Title: Danio rerio ogn – osteoglycin

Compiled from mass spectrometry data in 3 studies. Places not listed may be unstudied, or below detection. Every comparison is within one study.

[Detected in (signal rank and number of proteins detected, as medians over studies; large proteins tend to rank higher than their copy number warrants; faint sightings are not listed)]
- larval trunk [rank 2100 of 5700 (1 study)]
- atrium [rank 2600 of 5300 (1 study)]
- embryo [rank 3400 of 7700 (1 study)]
- ventricle [rank 3300 of 5000 (1 study)]